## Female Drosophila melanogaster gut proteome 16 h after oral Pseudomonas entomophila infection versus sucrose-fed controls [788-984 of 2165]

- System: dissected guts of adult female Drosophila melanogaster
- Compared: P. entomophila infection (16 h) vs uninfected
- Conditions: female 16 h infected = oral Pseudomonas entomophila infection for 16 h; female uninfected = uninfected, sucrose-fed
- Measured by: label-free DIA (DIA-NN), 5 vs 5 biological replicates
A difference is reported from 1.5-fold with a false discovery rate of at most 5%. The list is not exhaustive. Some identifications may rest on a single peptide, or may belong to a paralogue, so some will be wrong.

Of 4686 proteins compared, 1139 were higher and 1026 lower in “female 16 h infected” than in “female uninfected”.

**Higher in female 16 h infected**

| gene | name | matched species | fold change | replicates agreeing |
| --- | --- | --- | --- | --- |
| LeuRS | Leucine--tRNA ligase | Drosophila melanogaster | 2.4× | 5/5 |
| APP-BP1 | Nedd8-activating enzyme E1 regulatory subunit | Drosophila melanogaster | 2.4× | 5/5 |
| Hmgs | Hydroxymethylglutaryl-CoA synthase | Drosophila melanogaster | 2.4× | 5/5 |
| PGS1 | CDP-diacylglycerol--glycerol-3-phosphate 3-phosphatidyltransferase | Drosophila melanogaster | 2.4× | 5/5 |
| MAP1A | Methionine aminopeptidase | Drosophila melanogaster | 2.4× | 5/5 |
| Drs | Drosomycin | Drosophila melanogaster | 2.4× | 4/5 |
| eEF1alpha1 | Elongation factor 1-alpha 1 | Drosophila melanogaster | 2.4× | 5/5 |
| UGP | UTP--glucose-1-phosphate uridylyltransferase | Drosophila melanogaster | 2.4× | 5/5 |
| Atat | Alpha-tubulin N-acetyltransferase 1 | Drosophila melanogaster | 2.4× | 5/5 |
| Rpt4R | AT06668p | Drosophila melanogaster | 2.3× | 5/5 |
| Cndp2 | Carnosine dipeptidase 2, isoform A | Drosophila melanogaster | 2.3× | 5/5 |
| spag | RNA polymerase II-associated protein 3 | Drosophila melanogaster | 2.3× | 5/5 |
| ND-30 | NADH dehydrogenase [ubiquinone] iron-sulfur protein 3, mitochondrial | Drosophila melanogaster | 2.3× | 5/5 |
| RtGEF | Rho-type guanine nucleotide exchange factor, isoform F | Drosophila melanogaster | 2.3× | 5/5 |
| eEF5 | Eukaryotic translation initiation factor 5A | Drosophila melanogaster | 2.3× | 5/5 |
| ValRS | Valine--tRNA ligase | Drosophila melanogaster | 2.3× | 5/5 |
| Idgf1 | Chitinase-like protein Idgf1 | Drosophila melanogaster | 2.3× | 5/5 |
| Dmel\CG10513 | GH13495p | Drosophila melanogaster | 2.3× | 5/5 |
| Rpt5 | 26S proteasome regulatory complex subunit p50 | Drosophila melanogaster | 2.3× | 5/5 |
| Dmel\CG5577 | GH10306p | Drosophila melanogaster | 2.3× | 5/5 |
| pont | RuvB-like helicase 1 | Drosophila melanogaster | 2.3× | 5/5 |
| PAPLA1 | LD21067p | Drosophila melanogaster | 2.3× | 5/5 |
| Lasp | LIM and SH3 domain protein Lasp | Drosophila melanogaster | 2.3× | 5/5 |
| Sirt2 | NAD-dependent protein deacetylase Sirt2 | Drosophila melanogaster | 2.3× | 5/5 |
| Dmel\CG9259 | IP12580p1 | Drosophila melanogaster | 2.3× | 5/5 |
| Pdha | Pyruvate dehydrogenase E1 component subunit alpha | Drosophila melanogaster | 2.3× | 5/5 |
| UQCR-C2 | AT02348p | Drosophila melanogaster | 2.3× | 5/5 |
| Ssadh | Succinate-semialdehyde dehydrogenase | Drosophila melanogaster | 2.3× | 5/5 |
| Abp1 | Drebrin-like protein | Drosophila melanogaster | 2.3× | 5/5 |
| Polr2H | DNA-directed RNA polymerases I, II, and III subunit RPABC3 | Drosophila melanogaster | 2.3× | 5/5 |
| Nup153 | Nuclear pore complex protein Nup153 | Drosophila melanogaster | 2.3× | 5/5 |
| Ufd1 | Ubiquitin fusion degradation protein 1 homolog | Drosophila melanogaster | 2.3× | 5/5 |
| c12.2 | C12.2, isoform B | Drosophila melanogaster | 2.3× | 5/5 |
| Dmel\CG33301 | Uncharacterized protein, isoform A | Drosophila melanogaster | 2.3× | 5/5 |
| Txl | AT08565p | Drosophila melanogaster | 2.3× | 5/5 |
| betaggt-I | Geranylgeranyl transferase type-1 subunit beta | Drosophila melanogaster | 2.3× | 5/5 |
| TotX | Protein Turandot X | Drosophila melanogaster | 2.3× | 4/4 |
| Coq5 | 2-methoxy-6-polyprenyl-1,4-benzoquinol methylase, mitochondrial | Drosophila melanogaster | 2.3× | 5/5 |
| Nup98-96 | Nuclear pore complex protein Nup98-Nup96 | Drosophila melanogaster | 2.3× | 5/5 |
| Dmel\CG12171 | RE01652p | Drosophila melanogaster | 2.3× | 5/5 |
| flw | Serine/threonine-protein phosphatase beta isoform | Drosophila melanogaster | 2.3× | 5/5 |
| Bhmt | Betaine-homocysteine S-methyltransferase | Drosophila melanogaster | 2.3× | 5/5 |
| Acat2 | Uncharacterized protein | Drosophila melanogaster | 2.3× | 5/5 |
| cindr | CIN85 and CD2AP related, isoform J | Drosophila melanogaster | 2.3× | 5/5 |
| Yod1 | Ubiquitin thioesterase Otu1 | Drosophila melanogaster | 2.3× | 5/5 |
| Adgf-C | Adenosine deaminase | Drosophila melanogaster | 2.3× | 5/5 |
| Coq3 | Ubiquinone biosynthesis O-methyltransferase, mitochondrial | Drosophila melanogaster | 2.3× | 5/5 |
| Pop2 | Poly(A)-specific ribonuclease | Drosophila melanogaster | 2.3× | 5/5 |
| Cyp12e1 | Probable cytochrome P450 12e1, mitochondrial | Drosophila melanogaster | 2.3× | 5/5 |
| S6k | Ribosomal protein S6 kinase | Drosophila melanogaster | 2.3× | 5/5 |
| l(2)k09913 | LD15586p | Drosophila melanogaster | 2.2× | 5/5 |
| Hsdl2 | Hydroxysteroid dehydrogenase-like protein 2 | Drosophila melanogaster | 2.2× | 5/5 |
| Dmel\CG5921 | Uncharacterized protein, isoform D | Drosophila melanogaster | 2.2× | 5/5 |
| anon-EST:fe1H12 | LD31969p | Drosophila melanogaster | 2.2× | 5/5 |
| Pdhb | Pyruvate dehydrogenase E1 component subunit beta, mitochondrial | Drosophila melanogaster | 2.2× | 5/5 |
| Mccc2 | Probable methylcrotonoyl-CoA carboxylase beta chain, mitochondrial | Drosophila melanogaster | 2.2× | 5/5 |
| CG31879 | LD45607p | Drosophila melanogaster | 2.2× | 5/5 |
| car | Vacuolar protein sorting-associated protein 33A | Drosophila melanogaster | 2.2× | 5/5 |
| Archease | Protein archease-like | Drosophila melanogaster | 2.2× | 5/5 |
| CalpB | Calpain-B | Drosophila melanogaster | 2.2× | 5/5 |
| CCT7 | T-complex protein 1 subunit eta | Drosophila melanogaster | 2.2× | 5/5 |
| CSN4 | COP9 signalosome complex subunit 4 | Drosophila melanogaster | 2.2× | 5/5 |
| Anp32a | Acidic leucine-rich nuclear phosphoprotein 32 family member A | Drosophila melanogaster | 2.2× | 5/5 |
| bocks | LEM domain-containing protein Bocksbeutel | Drosophila melanogaster | 2.2× | 5/5 |
| Dmel\CG5126 | LD42035p | Drosophila melanogaster | 2.2× | 5/5 |
| clone | Large proline-rich protein BAG6 | Drosophila melanogaster | 2.2× | 5/5 |
| RanBPM | Ran-binding proteins 9/10 homolog | Drosophila melanogaster | 2.2× | 5/5 |
| PSEEN5043 | UPF0312 protein PSEEN5043 | Pseudomonas entomophila | 2.2× | 5/5 |
| Dmel\CG6465 | N-acyl-aliphatic-L-amino acid amidohydrolase | Drosophila melanogaster | 2.2× | 5/5 |
| BcDNA:GH03108 | DnaJ homolog subfamily C member 21 | Drosophila melanogaster | 2.2× | 5/5 |
| Dlic | Dynein light intermediate chain | Drosophila melanogaster | 2.2× | 5/5 |
| spoon | RE73736p | Drosophila melanogaster | 2.2× | 5/5 |
| HspB8 | RE23625p | Drosophila melanogaster | 2.2× | 5/5 |
| CCT2 | T-complex protein 1 subunit beta | Drosophila melanogaster | 2.2× | 5/5 |
| ALT | Alanine transaminase | Drosophila melanogaster | 2.2× | 5/5 |
| CG6183 | GH09427p | Drosophila melanogaster | 2.2× | 5/5 |
| GM130 | Golgi matrix protein 130 kD | Drosophila melanogaster | 2.2× | 5/5 |
| mEFTu1 | Elongation factor Tu | Drosophila melanogaster | 2.2× | 5/5 |
| eIF3m | Eukaryotic translation initiation factor 3 subunit M | Drosophila melanogaster | 2.2× | 5/5 |
| Fmo-2 | Flavin-containing monooxygenase | Drosophila melanogaster | 2.2× | 5/5 |
| OXA1L | BcDNA.GH02220 | Drosophila melanogaster | 2.2× | 5/5 |
| Bem46 | Bem46 | Drosophila melanogaster | 2.2× | 5/5 |
| Vinc | Vinculin | Drosophila melanogaster | 2.2× | 5/5 |
| Scot | Succinyl-CoA:3-ketoacid-coenzyme A transferase, mitochondrial | Drosophila melanogaster | 2.2× | 5/5 |
| hpo | Serine/threonine-protein kinase hippo | Drosophila melanogaster | 2.2× | 5/5 |
| Cka | Connector of kinase to AP-1, isoform E | Drosophila melanogaster | 2.2× | 5/5 |
| nclb | Periodic tryptophan protein 1 homolog | Drosophila melanogaster | 2.2× | 5/5 |
| nero | Deoxyhypusine hydroxylase | Drosophila melanogaster | 2.2× | 5/5 |
| HDAC6 | Histone deacetylase 6, isoform G | Drosophila melanogaster | 2.2× | 5/5 |
| Sps1 | Inactive selenide, water dikinase-like protein | Drosophila melanogaster | 2.2× | 5/5 |
| St3 | Sulfotransferase 3, isoform C | Drosophila melanogaster | 2.2× | 5/5 |
| Fim | FI19014p1 | Drosophila melanogaster | 2.2× | 5/5 |
| fbp | Fructose-bisphosphatase | Drosophila melanogaster | 2.2× | 5/5 |
| HisRS | Histidine--tRNA ligase | Drosophila melanogaster | 2.2× | 5/5 |
| fa2h | Fatty acid 2-hydroxylase | Drosophila melanogaster | 2.2× | 5/5 |
| Prosalpha6 | Proteasome subunit alpha type-1 | Drosophila melanogaster | 2.2× | 5/5 |
| CG11007 | Thioredoxin-related transmembrane protein 2 homolog | Drosophila melanogaster | 2.2× | 5/5 |
| Dmel\CG2100 | GM13341p | Drosophila melanogaster | 2.1× | 4/4 |
| GLS | Glutaminase | Drosophila melanogaster | 2.1× | 5/5 |

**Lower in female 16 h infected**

| symbol | protein name | fold change | replicates agreeing |
| --- | --- | --- | --- |
| Vha100-4 | V-type proton ATPase subunit a | 2.7× | 5/5 |
| CRIF | Growth arrest and DNA damage-inducible proteins-interacting protein 1 | 2.7× | 5/5 |
| PGAP3 | Post-GPI attachment to proteins factor 3 | 2.7× | 4/4 |
| Dmel\CG3164 | Uncharacterized protein, isoform H | 2.7× | 5/5 |
| i207 | FI20216p1 | 2.7× | 5/5 |
| CG14621 | Solute carrier family 35 member E1 homolog | 2.7× | 5/5 |
| CG9890 | Zinc finger protein 277 | 2.7× | 4/4 |
| mt:CoI | Cytochrome c oxidase subunit 1 | 2.7× | 5/5 |
| Dmel\CG7881 | Putative inorganic phosphate cotransporter | 2.6× | 5/5 |
| PGRP-SC2 | Peptidoglycan-recognition protein SC2 | 2.6× | 5/5 |
| anon-WO0242455.53 | Uncharacterized protein, isoform D | 2.6× | 5/5 |
| Vha36-1 | V-type proton ATPase subunit D 1 | 2.6× | 5/5 |
| Trpml | SD02261p | 2.6× | 5/5 |
| Glo1 | Lactoylglutathione lyase | 2.6× | 5/5 |
| bero | UPAR/Ly6 domain-containing protein bero | 2.6× | 5/5 |
| ND-15 | NADH dehydrogenase [ubiquinone] iron-sulfur protein 5 | 2.6× | 5/5 |
| ClC-b | Chloride channel protein | 2.6× | 5/5 |
| CG17486 | Asparagine synthetase domain-containing protein CG17486 | 2.6× | 5/5 |
| LSm7 | U6 snRNA-associated Sm-like protein LSm7 | 2.6× | 5/5 |
| red | LD22649p | 2.6× | 5/5 |
| pes | Protein peste | 2.6× | 5/5 |
| Atg8a | Autophagy-related 8a, isoform A | 2.6× | 5/5 |
| Dmel\CG14205 | NRF domain-containing protein | 2.6× | 5/5 |
| mrva | Lysosomal dipeptide transporter MFSD1 | 2.5× | 5/5 |
| GalT4 | LD29807p | 2.5× | 2/2 |
| Dmel\CG42371 | GH19557p | 2.5× | 5/5 |
| klar | Klarsicht protein | 2.5× | 5/5 |
| Dmel\CG10337 | Ascorbate ferrireductase (transmembrane) | 2.5× | 5/5 |
| Ctr1B | Copper transport protein | 2.5× | 5/5 |
| Eglp4 | Entomoglyceroporin 4, isoform F | 2.5× | 5/5 |
| anon-WO0140519.208 | LD45181p | 2.5× | 5/5 |
| Drip | Aquaporin | 2.5× | 5/5 |
| meigo | Solute carrier family 35 member B1 homolog | 2.5× | 5/5 |
| Cdk9 | Cyclin-dependent kinase 9 | 2.5× | 5/5 |
| Ggamma1 | Guanine nucleotide-binding protein subunit gamma-1 | 2.5× | 2/2 |
| RpS15Aa | Small ribosomal subunit protein uS8A | 2.5× | 5/5 |
| CG8399 | Putative ferric-chelate reductase 1 homolog | 2.5× | 5/5 |
| Sod1 | Superoxide dismutase [Cu-Zn] | 2.5× | 5/5 |
| Csp | DnaJ homolog subfamily C member 5 homolog | 2.5× | 5/5 |
| Ppn | Papilin | 2.5× | 5/5 |
| Pgcl | FI01813p | 2.5× | 5/5 |
| Rtnl1 | Reticulon-like protein | 2.5× | 5/5 |
| miple2 | Midkine and pleiotrophin 2, isoform D | 2.5× | 5/5 |
| Gba1b | Glucosylceramidase | 2.5× | 4/4 |
| VhaM9.7-b | V-type proton ATPase subunit | 2.5× | 5/5 |
| Dmel\CG17930 | LP08815p | 2.5× | 5/5 |
| mtSSB | Single-stranded DNA-binding protein, mitochondrial | 2.5× | 5/5 |
| Dmel\CG10165 | Ascorbate ferrireductase (transmembrane) | 2.4× | 5/5 |
| Stt3A | Dolichyl-diphosphooligosaccharide--protein glycotransferase | 2.4× | 5/5 |
| RpL35 | 60S ribosomal protein L35 | 2.4× | 5/5 |
| Acbp5 | Acyl-CoA binding protein 5 | 2.4× | 5/5 |
| CG9338 | UPAR/Ly6 domain-containing protein CG9338 | 2.4× | 5/5 |
| HmgZ | High mobility group protein Z | 2.4× | 5/5 |
| foxo | Forkhead box protein O | 2.4× | 3/3 |
| Alp10 | Alkaline phosphatase | 2.4× | 3/3 |
| Surf4 | Surfeit locus protein 4 homolog | 2.4× | 5/5 |
| Dmel\CG42487 | Uncharacterized protein | 2.4× | 2/2 |
| Dmel\CG1888 | RE61424p | 2.4× | 5/5 |
| Dmel\CG7054 | GH14779p | 2.4× | 5/5 |
| ND-19 | NADH dehydrogenase [ubiquinone] 1 alpha subcomplex subunit 8 | 2.4× | 5/5 |
| SREBP | LP12374p | 2.4× | 4/4 |
| COX7A | Cytochrome c oxidase subunit 7A, mitochondrial | 2.4× | 5/5 |
| Mlc-c | Myosin-2 essential light chain | 2.4× | 5/5 |
| Dmel\CG9117 | Metallo-beta-lactamase domain-containing protein 1 | 2.4× | 2/2 |
| FIG4 | FIG4 phosphoinositide 5-phosphatase | 2.4× | 4/4 |
| ringer | Tubulin polymerization-promoting protein homolog | 2.4× | 5/5 |
| Rab32 | Rab32, isoform B | 2.4× | 5/5 |
| Dmel\CG42336 | Uncharacterized protein, isoform D | 2.4× | 5/5 |
| neat | LD38576p | 2.4× | 5/5 |
| Trp1 | Translocation protein SEC62 | 2.4× | 5/5 |
| Dmel\CG30269 | Uncharacterized protein, isoform A | 2.4× | 5/5 |
| Creld | RE58433p | 2.4× | 5/5 |
| Dmel\CG13016 | FI21814p1 | 2.4× | 3/3 |
| Dmel\CG9664 | Uncharacterized protein, isoform A | 2.4× | 2/2 |
| Dmel\CG9864 | LP19554p | 2.4× | 5/5 |
| BcDNA:RH27395 | Uncharacterized protein, isoform O | 2.4× | 5/5 |
| GCC88 | GRIP and coiled-coil domain containing 88 kDa | 2.4× | 5/5 |
| Dmel\CG3906 | GH08205p | 2.4× | 5/5 |
| CT11439 | Leucine-rich repeat-containing protein 59 | 2.4× | 2/2 |
| bonsai | Small ribosomal subunit protein uS15m | 2.4× | 5/5 |
| Ugt49B1 | UDP-glucuronosyltransferase | 2.4× | 5/5 |
| Dmel\CG15611 | Uncharacterized protein, isoform A | 2.4× | 5/5 |
| cold | UPAR/Ly6 domain-containing protein cold | 2.4× | 5/5 |
| caz | RNA-binding protein cabeza | 2.3× | 5/5 |
| Dmel\CG32023 | GEO10720p1 | 2.3× | 3/3 |
| LpR1 | Lipophorin receptor 1, isoform K | 2.3× | 5/5 |
| Dmel\CG1628 | Uncharacterized protein, isoform B | 2.3× | 5/5 |
| CT12789 | RE59221p | 2.3× | 3/3 |
| SmD2 | Probable small nuclear ribonucleoprotein Sm D2 | 2.3× | 5/5 |
| Naglu | Alpha-N-acetylglucosaminidase | 2.3× | 5/5 |
| mRpL36 | Ribosomal protein | 2.3× | 5/5 |
| LSm1 | U6 snRNA-associated Sm-like protein LSm1 | 2.3× | 5/5 |
| BcDNA:RE30346 | Uncharacterized protein, isoform C | 2.3× | 5/5 |
| Dmel\CG15279 | Transporter | 2.3× | 5/5 |
| CREG | Cellular repressor of E1A-stimulated genes, isoform A | 2.3× | 5/5 |
| Dmel\CG6891 | Coactosin-like protein | 2.3× | 5/5 |
| mt:ND3 | NADH-ubiquinone oxidoreductase chain 3 | 2.3× | 5/5 |
| Npc1b | NPC intracellular cholesterol transporter 1 homolog 1b | 2.3× | 5/5 |